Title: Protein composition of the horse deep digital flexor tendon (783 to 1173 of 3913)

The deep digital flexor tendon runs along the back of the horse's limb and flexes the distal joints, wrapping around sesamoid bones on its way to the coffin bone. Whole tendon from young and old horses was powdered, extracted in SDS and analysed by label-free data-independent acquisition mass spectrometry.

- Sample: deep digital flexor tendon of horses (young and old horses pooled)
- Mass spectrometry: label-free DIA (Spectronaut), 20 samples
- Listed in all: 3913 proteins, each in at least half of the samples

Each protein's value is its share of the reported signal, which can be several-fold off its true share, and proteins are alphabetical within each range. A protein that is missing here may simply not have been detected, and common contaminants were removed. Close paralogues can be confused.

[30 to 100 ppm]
Gene	Accession	Description
A0A3Q2HCA2	A0A3Q2HCA2	Interleukin 17D
A0A3Q2HLK6	A0A3Q2HLK6	BAAT/Acyl-CoA thioester hydrolase C-terminal domain-containing protein
A0A3Q2I2H1	A0A3Q2I2H1	Ig-like domain-containing protein
A0A3Q2IDT4	A0A3Q2IDT4	purine-nucleoside phosphorylase
A0A3Q2L058	A0A3Q2L058	Ig-like domain-containing protein
A0A5F5PKI8	A0A5F5PKI8	Large ribosomal subunit protein uL23 N-terminal domain-containing protein
A0A9L0T8M5	A0A9L0T8M5	Ribosomal protein L19
ACAA2	A0A3Q2HGP7	Acetyl-CoA acyltransferase 2
ACADM	A0A3Q2HSC8	Medium-chain specific acyl-CoA dehydrogenase, mitochondrial
ACADVL	A0A3Q2H2J1	Very long-chain specific acyl-CoA dehydrogenase, mitochondrial
ACTR1A	F6QXY2	Alpha-centractin
ACTR1B	A0A3Q2HN42	Actin related protein 1B
ACYP2	P00818	Acylphosphatase-2
ADAMTSL4	A0A9L0T191	ADAMTS like 4
ADD1	A0A3Q2H191	Adducin 1
AFP	P49066	Alpha-fetoprotein
AGRN	A0A3Q2I311	Agrin
AHSA1	F6UA86	Activator of HSP90 ATPase activity 1
AIMP1	A0A9L0SAW2	Aminoacyl tRNA synthetase complex interacting multifunctional protein 1
AIP	A0A9L0T8I2	peptidylprolyl isomerase
AK2	A0A9L0T7A7	Adenylate kinase 2, mitochondrial
AK3	A0A5F5PR03	GTP:AMP phosphotransferase AK3, mitochondrial
AKR7L	F7B994	Aldo-keto reductase family 7 like (gene/pseudogene)
ALDH3A2	F6RNY1	Aldehyde dehydrogenase
ALDOC	A0A3Q2LD29	Fructose-bisphosphate aldolase
ALYREF	A0A3Q2GYN0	Aly/REF export factor
AMPD2	A0A3Q2H5A0	AMP deaminase
AP1B1	A0A9L0TQP3	AP complex subunit beta
AP2A1	F7DH20	AP-2 complex subunit alpha
APMAP	F7CSZ7	Adipocyte plasma membrane-associated protein
APOD	A0A9L0SZP4	Apolipoprotein D
APOO	A0A5F5PNJ9	MICOS complex subunit
AQP3	F6TFP8	Aquaporin-3
ARF5	F7DH64	ADP ribosylation factor 5
ARHGDIB	K9KB03	Rho GDP dissociation inhibitor beta
ARHGEF6	A0A3Q2LMU1	Rac/Cdc42 guanine nucleotide exchange factor 6
ARL3	A0A9L0SR03	ADP-ribosylation factor-like protein 3
ARL8B	F6RIG2	ADP-ribosylation factor-like protein 8B
ARPC2	A0A3Q2I388	Arp2/3 complex 34 kDa subunit
ARPIN	F6W2Q3	Arpin
ARRB1	A0A3Q2GWH7	Beta-arrestin-1
ARSA	F7CJW5	Arylsulfatase A
ASS1	A0A3Q2HY00	Argininosuccinate synthase
ATL3	F7BTZ8	Atlastin GTPase 3
ATP1B1	F6PN44	Sodium/potassium-transporting ATPase subunit beta
ATP2B4	A0A9L0R4P2	Calcium-transporting ATPase
ATP5PB	A0A9L0TAR1	ATP synthase subunit b
ATP5PO	F6WLI6	ATP synthase subunit O, mitochondrial
ATP6V1E1	A0A9L0T6P7	V-type proton ATPase subunit E 1
B2M	P30441	Beta-2-microglobulin
BSG	A0A3Q2GVR9	Basigin
BST1	A0A3Q2HQB5	ADP-ribosyl cyclase/cyclic ADP-ribose hydrolase
BUB3	A0A3Q2HV44	Mitotic checkpoint protein BUB3
C1QC	A0A3B0ITF5	Adiponectin B
C8B	A0A3Q2LBD1	Complement component C8 beta chain
CA5B	A0A3Q2LE53	Carbonic anhydrase
CACNA2D1	A0A3Q2H0H3	Calcium voltage-gated channel auxiliary subunit alpha2delta 1
CARHSP1	A0A9L0SDF3	Calcium regulated heat stable protein 1
CCN2	F6X0K3	CCN family member 2
CCT6A	F7CG77	T-complex protein 1 subunit zeta
CD14	Q9TTT3	Monocyte differentiation antigen CD14
CD151	F6RLK0	CD151 molecule
CD47	A0A3Q2H238	Leukocyte surface antigen CD47
CD5L	A0A9L0TP99	CD5 molecule like
CDH5	F7AWA5	Cadherin-5
CDIPT	A0A9L0TAQ4	CDP-diacylglycerol--inositol 3-phosphatidyltransferase
CHMP1B	A0A9L0RKV5	Charged multivesicular body protein 1B
CKB	A0A9L0S9S1	Creatine kinase B-type
CLEC11A	A0A9L0S1R9	C-type lectin domain containing 11A
CMBL	F6UL42	Carboxymethylenebutenolidase homolog
CNN2	A0A3Q2HEE5	Calponin
COASY	F6VW73	Coenzyme A synthase
COL5A2	A0A9L0RVK7	Collagen type V alpha 2 chain
COPA	A0A3Q2HWW0	Coatomer subunit alpha
COPZ1	A0A5F5PKG9	Coatomer subunit zeta
CORO1B	F7CVF5	Coronin
COTL1	A0A9L0RRM0	ADF-H domain-containing protein
COX5B	A0A3Q2HIK9	Cytochrome c oxidase subunit 5B, mitochondrial
CPNE3	A0A3Q2LMR5	Copine 3
CRK	F7BME5	Adapter molecule crk
CSAD	A0A3Q2HWH1	Cysteine sulfinic acid decarboxylase
CST3	A0A3Q2I5T2	Cystatin C
CTH	A0A9L0TA00	Cystathionine gamma-lyase
CTSC	A0A3Q2LHV6	Dipeptidyl peptidase 1
CTSV	F7BPX8	Cathepsin V
CYB5A	A0A5F5PRM4	Cytochrome b5
CYFIP1	A0A3Q2H094	Cytoplasmic FMR1-interacting protein
DAB2	A0A9L0RRQ4	DAB adaptor protein 2
DAG1	F6X9U4	Dystroglycan 1
DARS1	F6WZB7	Aspartate--tRNA ligase, cytoplasmic
DBN1	A0A9L0SBP6	Drebrin 1
DBNL	A0A5F5PJ10	Drebrin like
DDB1	A0A9L0SEP4	DNA damage-binding protein 1
DDX17	A0A3Q2H9C5	RNA helicase
DDX3X	A0A3Q2I5E1	RNA helicase
DECR1	F6YPT0	2,4-dienoyl-CoA reductase 1
DHDH	F7C081	Dihydrodiol dehydrogenase
DHRS7	F6ZYE1	Dehydrogenase/reductase 7
DLAT	A0A9L0TBB9	Acetyltransferase component of pyruvate dehydrogenase complex
DLD	F6U3F1	Dihydrolipoyl dehydrogenase
DNM1L	A0A5F5PND8	Dynamin-1-like protein
DQB	A0A3Q2H789	MHC class II DQ-beta chain
DRB	A0A3Q2HW36	MHC class II DR-beta chain
DYNC1LI2	A0A3Q2I4J7	Dynein light intermediate chain
ECHDC1	A0A3Q2ICQ1	Ethylmalonyl-CoA decarboxylase
ECI1	A0A9L0T0L9	Enoyl-CoA delta isomerase 1
EFTUD2	A0A9L0SGA7	116 kDa U5 small nuclear ribonucleoprotein component
EHD1	F6U2W9	EH domain containing 1
EHD4	F6SZJ2	EH domain containing 4
EIF3A	A0A9L0TM71	Eukaryotic translation initiation factor 3 subunit A
EIF3B	A0A5F5PKC1	Eukaryotic translation initiation factor 3 subunit B
EIF3C	F6Z4N9	Eukaryotic translation initiation factor 3 subunit C
EIF3F	A0A3Q2HYU2	Eukaryotic translation initiation factor 3 subunit F
EIF3K	A0A3Q2L7S7	Eukaryotic translation initiation factor 3 subunit K
EIF4A3	A0A9L0RU62	Eukaryotic initiation factor 4A-III
EIF5A	A0A9L0TMN4	Eukaryotic translation initiation factor 5A-1
ELAVL1	A0A9L0SQX3	ELAV-like protein
ELN	A0A5F5PZQ7	Elastin
EMC3	A0A9L0S9W8	ER membrane protein complex subunit 3
ENOPH1	F7D9G5	Enolase-phosphatase E1
EPHX1	A0A9L0TSG4	Epoxide hydrolase 1
ERLIN2	F6S8T9	Erlin-2
ERO1A	A0A9L0SI63	ERO1-like protein alpha
ESAM	F6Z8T7	Endothelial cell adhesion molecule
ESYT1	A0A9L0S221	Extended synaptotagmin 1
ETFA	A0A3Q2HZB8	Electron transfer flavoprotein subunit alpha
FABP5	A0A5F5PY53	Fatty acid-binding protein 5
FAH	A0A9L0TTK0	Fumarylacetoacetase
FAHD2A	A0A5F5PJB5	Fumarylacetoacetate hydrolase domain containing 2A
FH	A0A9L0TAV2	Fumarate hydratase, mitochondrial
FIS1	A0A3Q2H7N6	Mitochondrial fission 1 protein
FKBP1A	F6RAT7	peptidylprolyl isomerase
FKBP3	F6SLA3	peptidylprolyl isomerase
FLOT2	A0A9L0S2N0	Flotillin
FRZB	F6WNV3	Secreted frizzled-related protein 3
FUBP1	F6ZYU6	Far upstream element binding protein 1
FUCA1	F6SS69	Alpha-L-fucosidase
GALNS	A0A9L0SEM9	N-acetylgalactosamine-6-sulfatase
GANAB	F7C4H8	Glucosidase II alpha subunit
GARS1	F7CMB4	Glycine--tRNA ligase
GART	F6UW37	Trifunctional purine biosynthetic protein adenosine-3
GET3	F7BUE6	Guided entry of tail-anchored proteins factor 3, ATPase
GGT5	A0A9L0RLZ1	Gamma-glutamyltransferase 5
GLB1	A0A3Q2ID54	Beta-galactosidase
GLG1	F6Z3Z4	Golgi apparatus protein 1
GMPPB	F6VTV5	mannose-1-phosphate guanylyltransferase
GNAI1	F7C7W3	Guanine nucleotide-binding protein G(i) subunit alpha-1
GNAQ	A0A3Q2IAY3	Guanine nucleotide-binding protein G(q) subunit alpha
GPC1	F7DRG2	Glypican-1
GRB2	A0A5F5PPE4	Growth factor receptor bound protein 2
GSR	F7DTP2	Glutathione reductase
GSS	A0A9L0R6X7	Glutathione synthetase
H1-0	A0A3Q2I5B1	Histone H1.0
H1-5	A0A9L0TDX4	H1.5 linker histone, cluster member
HDGFL3	A0A9L0SZZ2	HDGF like 3
HDLBP	A0A3Q2LNE8	Vigilin
HEBP1	A0A9L0RVR8	Heme-binding protein 1
HEXB	F6VE62	Beta-hexosaminidase
HNRNPR	A0A3Q2LLQ0	Heteroous nuclear ribonucleoprotein R
HP1BP3	A0A9L0SJG6	Heterochromatin protein 1-binding protein 3
HPRT1	F6SZG4	Hypoxanthine phosphoribosyltransferase
HSPA12A	A0A3Q2LCD0	Heat shock protein family A (Hsp70) member 12A
HSPA4	F6YZJ4	Heat shock 70 kDa protein 4
IDH3A	A0A9L0RT11	Isocitrate dehydrogenase
IL1RAP	A0A9L0TS88	Interleukin 1 receptor accessory protein
ILF2	A0A9L0SHV2	Interleukin enhancer binding factor 2
ILK	A0A9L0S9G4	Integrin-linked protein kinase
IMMT	F6R6Y0	MICOS complex subunit MIC60
ISOC1	F6QJ27	Isochorismatase domain-containing protein 1
ITGA6	A0A9L0SN34	Integrin subunit alpha 6
ITGA7	F7BE10	Integrin subunit alpha 7
KANK2	A0A3Q2L1H9	KN motif and ankyrin repeat domain-containing protein 2
KPNB1	A0A9L0RDY1	Karyopherin subunit beta 1
KRT8	A0A5F5PVN6	Keratin, type II cytoskeletal 8
LAMA2	F6R9F5	Laminin subunit alpha 2
LAMB1	A0A9L0TN67	Laminin subunit beta 1
LAMB4	F6QCB8	Laminin subunit beta 4
LANCL1	A0A9L0RH61	Glutathione S-transferase LANCL1
LMAN1	A0A9L0RY92	Lectin, mannose binding 1
LOC100057176	A0A3Q2HHC7	Sushi domain-containing protein
LOC100060547	A0A9L0TN56	Microtubule associated protein 1 light chain 3 beta
LOC100060815	A0A5F5PIA9	Sushi domain-containing protein
LOC100065786	A0A9L0TKZ7	Small ribosomal subunit protein eS17
LOC100067491	A0A3Q2ICW3	Solute carrier family 23 member 2
LOC111767785	A0A3Q2H4Z9	NADH dehydrogenase [ubiquinone] 1 alpha subcomplex subunit 2
LOC111772300	A0A3Q2HZU7	Acidic leucine-rich nuclear phosphoprotein 32 family member
LRRC59	F6QIV1	Leucine rich repeat containing 59
LSP1	A0A9L0SA76	Lymphocyte specific protein 1
LTA4H	A0A5F5PKI9	Leukotriene A(4) hydrolase
LTBP4	A0A3Q2GSE1	Latent transforming growth factor beta binding protein 4
LXN	A0A9L0SZA4	Latexin
MAN2B1	A0A3Q2L4I6	Alpha-mannosidase
MAPK3	F7C0M6	Mitogen-activated protein kinase
MAPRE3	F6YL75	Microtubule associated protein RP/EB family member 3
MAT2A	F7CFY5	S-adenosylmethionine synthase
MATR3	A0A3Q2H0Y6	Matrin 3
MDP1	F7AA29	Magnesium dependent phosphatase 1
MFAP2	A0A9L0T4M4	Microfibril associated protein 2
MMRN2	F6SH74	Multimerin 2
MPST	A0A9L0RW88	Sulfurtransferase
MPZ	Q6WEB5	Myelin protein P0
MRGPRF	A0A9R1SMH5	MAS related GPR family member F
MT-CO1	P48659	Cytochrome c oxidase subunit 1
MT-CO2	P48660	Cytochrome c oxidase subunit 2
MTAP	F7C819	S-methyl-5'-thioadenosine phosphorylase
MVP	F6Q698	Major vault protein
MXRA5	F6PJV0	Matrix remodeling associated 5
MYO1A	F6WLM2	Unconventional myosin-Ia
NACA	F7DRP9	NAC-A/B domain-containing protein
NAGA	A0A9L0TLY8	Alpha-galactosidase
NAP1L1	F7CC77	Nucleosome assembly protein 1 like 1
NAP1L4	A0A3Q2HV51	Nucleosome assembly protein 1 like 4
NDRG1	A0A9L0S6M1	Protein NDRG1
NDUFA9	A0A9L0TKG6	NADH dehydrogenase [ubiquinone] 1 alpha subcomplex subunit 9, mitochondrial
NDUFS1	A0A9L0R454	NADH-ubiquinone oxidoreductase 75 kDa subunit, mitochondrial
NDUFV2	A0A9L0SCY5	NADH dehydrogenase [ubiquinone] flavoprotein 2, mitochondrial
NES	F6YXF3	Nestin
NOP58	A0A3Q2GTM2	NOP58 ribonucleoprotein
NPEPPS	F7BXA6	Aminopeptidase
NPTN	A0A3Q2KVZ1	Neuroplastin
NRAS	A0A9L0TMI2	small monomeric GTPase
NSFL1C	F7E2S8	NSFL1 cofactor p47
NUP155	F7CDY1	Nucleoporin 155
NUP205	A0A9L0TP98	Nucleoporin 205
NUP93	A0A9L0SGI0	Nuclear pore complex protein Nup93
NUTF2	F6XJB0	Nuclear transport factor 2
OSTF1	F7BV78	Osteoclast-stimulating factor 1
PAICS	A0A9L0S927	PurE domain-containing protein
PAK2	F6W0E0	non-specific serine/threonine protein kinase
PALLD	A0A3Q2HKA8	Palladin, cytoskeletal associated protein
PARP1	A0A3Q2HCI1	Poly [ADP-ribose] polymerase
PCBD1	A0A9L0T364	Pterin-4-alpha-carbinolamine dehydratase
PDAP1	A0A9L0RZI6	PDGFA associated protein 1
PDCD10	F6S0Q4	Programmed cell death 10
PDCD4	A0A9L0RRQ3	Programmed cell death protein 4
PDCD6	A0A9L0RZ59	Programmed cell death 6
PDCD6IP	A0A3Q2L6D8	Programmed cell death 6 interacting protein
PDLIM3	A0A3Q2I6V4	PDZ and LIM domain protein 3
PDLIM5	A0A5F5PHG7	PDZ and LIM domain 5
PDXK	A0A9L0T5A6	Pyridoxal kinase
PFDN1	A0A9L0SHS8	Prefoldin subunit 1
PFKL	A0A9L0S0F5	ATP-dependent 6-phosphofructokinase
PFKM	A0A3Q2GST7	ATP-dependent 6-phosphofructokinase
PGM5	A0A5F5PW01	Phosphoglucomutase 5
PLCD1	A0A3Q2HRP7	Phosphoinositide phospholipase C
PLIN3	A0A9L0SRM1	Perilipin 3
PLSCR3	A0A9L0RZY7	Phospholipid scramblase 3
PON1	A0A9L0T0M3	Paraoxonase
POSTN	F6Y0G5	Periostin
PPP1CB	A0A3Q2HEA5	Serine/threonine-protein phosphatase
PPP2R1A	A0A9L0RXT9	Protein phosphatase 2 scaffold subunit Aalpha
PPP3CB	A0A5F5PLU1	Serine/threonine-protein phosphatase
PRKAR1A	A0A9L0RQE4	cAMP-dependent protein kinase type I-alpha regulatory subunit
PRPF19	F7CE01	Pre-mRNA-processing factor 19
PSAP	F6YQM5	Prosaposin
PSMA3	F7ANR3	Proteasome subunit alpha type
PSMA4	F6Z688	Proteasome subunit alpha type
PSMA6	A0A9L0SBR0	Proteasome 20S subunit alpha 6
PSMA7	A0A9L0RYA4	Proteasome subunit alpha type
PSMB1	F6YYB1	Proteasome 20S subunit beta 1
PSMB2	F6WL01	Proteasome subunit beta
PSMC1	F6WJB5	Proteasome 26S subunit, ATPase 1
PSMC5	A0A3Q2GWC1	26S proteasome regulatory subunit 8
PSMC6	A0A3Q2HJT9	Proteasome 26S subunit, ATPase 6
PSMD1	F6S5X4	26S proteasome non-ATPase regulatory subunit 1
PSMD14	A0A9L0TV28	Proteasome 26S subunit, non-ATPase 14
PSMD3	A0A9L0T4U1	Proteasome 26S subunit, non-ATPase 3
PSMD4	A0A9L0SGU5	26S proteasome non-ATPase regulatory subunit 4
PSMF1	F6YY33	Proteasome inhibitor PI31 subunit
PTBP1	A0A9L0S312	Polypyrimidine tract-binding protein 1
PTER	A0A3Q2GT70	Phosphotriesterase-related protein
PTGFRN	A0A3Q2H196	Prostaglandin F2 receptor inhibitor
PTGR1	A0A9L0S2F1	Prostaglandin reductase 1
PYGL	A0A9R1SD49	Alpha-1,4 glucan phosphorylase
PYGM	A0A3Q2H1H4	Alpha-1,4 glucan phosphorylase
QDPR	A0A9L0RPX9	Quinoid dihydropteridine reductase
QKI	Q5W9D6	KH domain-containing RNA-binding protein QKI
RAB14	A0A3Q2I0E0	Ras-related protein Rab-14
RAB18	A0A3Q2KIZ6	Ras-related protein Rab-18
RAB21	F6ZED2	Ras-related protein Rab-21
RAB2B	F7AWD2	RAB2B, member RAS onco family
RAB5B	A0A5F5Q1S9	RAB5B, member RAS onco family
RAB5C	F6QLC6	RAB5C, member RAS onco family
RAB6A	A0A5F5PKC9	RAB6A, member RAS onco family
RAD23B	A0A9L0TKK1	UV excision repair protein RAD23
RALA	F6Y3Z2	RAS like proto-onco A
RBBP4	A0A9L0TNA4	RB binding protein 4, chromatin remodeling factor
RBBP7	F7BX37	Histone-binding protein RBBP7
RBM8A	F6XEW8	RNA binding motif protein 8A
RCN1	A0A5F5PIC6	Reticulocalbin 1
REEP5	A0A9L0RD83	Receptor expression-enhancing protein
RER1	A0A9L0RCP0	Protein RER1
RNASE4	F7ATC2	Ribonuclease 4
RPL13A	A0A9L0SLN1	Large ribosomal subunit protein uL13
RPL14	A0A3Q2I544	Large ribosomal subunit protein eL14
RPL18	A0A5F5Q4U9	Ribosomal protein L18
RPL23	A0A3Q2LDJ2	Large ribosomal subunit protein uL14
RPL35	A0A5F5PZ86	Large ribosomal subunit protein uL29
RPL6	A0A9L0T3L1	60S ribosomal protein L6
RPL7A	F6UCB3	60S ribosomal protein L7a
RPLP2	H9GZL8	Large ribosomal subunit protein P2
RPS10	A0A9L0SJ19	Ribosomal protein S10
RPS11	F7DU34	Ribosomal protein S11
RPS12	A0A3Q2I8Q1	40S ribosomal protein S12
RPS15A	F7BLU1	40S ribosomal protein S15a
RPS20	F6RX11	Small ribosomal subunit protein uS10
RPS3A	F6Z1Z7	Small ribosomal subunit protein eS1
RPS5	A0A5F5PQJ7	Ribosomal protein S5
RPS7	F7DBJ7	40S ribosomal protein S7
RPS8	F7DW15	40S ribosomal protein S8
RRBP1	F7D6P8	Ribosome binding protein 1
RTCB	F6WLX9	RNA-splicing ligase RtcB homolog
RTN3	A0A9L0SDJ3	Reticulon
SAA1	P19857	Serum amyloid A protein
SBDS	F6VQ59	Ribosome maturation protein SBDS
SCRN2	F7BCV1	Secernin-2
SDC2	F6U5M0	Syndecan
SEC11A	F6TG43	Signal peptidase complex catalytic subunit SEC11
SEC31A	F6Q3I9	Protein transport protein Sec31A
SEC61A1	F6ZZ67	Protein transport protein Sec61 subunit alpha isoform 1
SEC61B	F6RA60	Protein transport protein Sec61 subunit beta
SELENOH	A0A5F5PHP1	Selenoprotein H
SEPTIN10	A0A9L0T5S2	Septin-10
SEPTIN9	A0A3Q2I0C5	Septin 9
SERBP1	A0A9L0T4W1	SERPINE1 mRNA binding protein 1
SERPINE2	A0A9L0RT01	Serpin family E member 2
SF3B1	A0A9L0RS66	Splicing factor 3b subunit 1
SF3B3	F7BGG8	Splicing factor 3B subunit 3
SKP1	A0A9L0QZH7	S-phase kinase-associated protein 1
SLC12A4	A0A5F5PXV8	Solute carrier family 12 member 4
SLC25A12	A0A9L0RP67	Solute carrier family 25 member 12
SLC25A24	A0A5F5PG59	Solute carrier family 25 member 24
SLC49A3	F7AES0	ATP synthase subunit e, mitochondrial
SMOC1	A0A5F5PLF7	SPARC related modular calcium binding 1
SNRNP70	F7BMY5	U1 small nuclear ribonucleoprotein 70 kDa
SNRPA1	A0A9L0RB90	Small nuclear ribonucleoprotein polypeptide A'
SNRPD2	F7CK08	Small nuclear ribonucleoprotein Sm D2
SNRPD3	A0A9L0SSG2	Small nuclear ribonucleoprotein Sm D3
SNRPE	A0A9L0TD65	Small nuclear ribonucleoprotein E
SNTB2	A0A9L0SUR8	Syntrophin beta 2
SNX3	F6VUD7	Sorting nexin-3
SNX9	A0A9L0SRS6	Sorting nexin 9
SPCS3	F7DUZ6	Signal peptidase complex subunit 3
SPP2	F7DIX7	Secreted phosphoprotein 24
SQOR	F6Y205	Sulfide quinone oxidoreductase
SRPX	A0A3Q2IBR6	Sushi repeat containing protein X-linked
SRSF7	A0A9L0S897	Serine and arginine rich splicing factor 7
SSB	A0A9L0S4G1	Small RNA binding exonuclease protection factor La
SSR4	A0A9L0RBT0	Translocon-associated protein subunit delta
STAT3	A0A9L0SQC1	Signal transducer and activator of transcription
STIP1	F7E1X2	Stress-induced-phosphoprotein 1
STRAP	F6T5Q6	Serine-threonine kinase receptor-associated protein
STX4	F6ZGZ1	Syntaxin 4
SUCLG1	A0A9L0SYT1	Succinate--CoA ligase
SUCLG2	A0A9L0SDR7	Succinate--CoA ligase
SUPT5H	A0A3Q2HQ12	Transcription elongation factor SPT5
SWAP70	A0A9L0S1X4	Switching B cell complex subunit SWAP70
SYNE3	A0A9L0TGF3	Spectrin repeat containing nuclear envelope family member 3
SYNPO2	F6QCJ5	Synaptopodin 2
TARS1	A0A9L0SZP2	threonine--tRNA ligase
TBCB	A0A9L0S381	Tubulin folding cofactor B
TCP1	A0A3Q2HLJ5	T-complex protein 1 subunit alpha
TECR	F7A8M7	very-long-chain enoyl-CoA reductase
TFG	A0A3Q2HNR5	Trafficking from ER to golgi regulator
TGFB1I1	F6TPM3	Transforming growth factor beta 1 induced transcript 1
THBS3	A0A5F5PWI9	Thrombospondin 3
TIMP2	F7BEE7	Metalloproteinase inhibitor 2
TMED4	F6YWV8	Transmembrane p24 trafficking protein 4
TMED5	F6XCR3	Transmembrane emp24 domain-containing protein 5
TMED7	A0A9L0T9N2	Transmembrane p24 trafficking protein 7
TMED9	F6VM62	Transmembrane p24 trafficking protein 9
TMX1	A0A9L0T937	Thioredoxin related transmembrane protein 1
TNN	A0A3Q2HBM3	Tenascin N
TTLL12	F6WRP1	Tubulin tyrosine ligase like 12
TUBB6	F6XCF2	Tubulin beta chain
TWF2	A0A9L0SQ40	Twinfilin actin binding protein 2
UAP1L1	A0A3Q2GW03	UDP-N-acetylglucosamine pyrophosphorylase 1 like 1
UBQLN1	F7BRQ1	Ubiquilin 1
UQCRC2	A0A3Q2HD59	Ubiquinol-cytochrome c reductase core protein 2
UQCRFS1	F6QGE9	Cytochrome b-c1 complex subunit Rieske, mitochondrial
UROD	A0A3Q2I0X0	Uroporphyrinogen decarboxylase
USP14	A0A3Q2HZB2	Ubiquitin carboxyl-terminal hydrolase
VAPA	A0A3Q2H6V0	Vesicle-associated membrane protein-associated protein A
VPS25	H9H039	Vacuolar protein sorting 25 homolog
VPS29	A0A3Q2HL64	Vacuolar protein sorting-associated protein 29
VPS4B	F7A7E6	vesicle-fusing ATPase
VWF	A0A061DBP6	von Willebrand factor
WBP2	F7AXK1	WW domain binding protein 2
WDR77	F7A4K0	Methylosome protein WDR77
YJEFN3	A0A9L0SXE6	NADH dehydrogenase [ubiquinone] 1 alpha subcomplex subunit 13
ZFYVE26	F7ASH2	Zinc finger FYVE domain-containing protein 26